# gap Glyceraldehyde-3-phosphate dehydrogenase in Streptomyces coelicolor

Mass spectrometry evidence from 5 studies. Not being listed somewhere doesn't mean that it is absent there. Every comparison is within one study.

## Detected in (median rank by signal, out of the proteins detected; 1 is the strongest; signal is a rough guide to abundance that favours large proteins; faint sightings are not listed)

cultured cells: rank 18 of 1900 (4 studies, 3 to 59)

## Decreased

70S ribosome fractions from wild-type Streptomyces coelicolor A3(2) cells | tetracycline (0.25 µg/ml, 2 h) vs untreated, in wild type | 2.2x (n=4)
70S ribosome fractions from Streptomyces coelicolor A3(2) wblC deletion mutant cells vs 70S ribosome fractions from wild-type Streptomyces coelicolor A3(2) cells | wblC deletion vs wild type, both treated with tetracycline | 1.9x (n=4)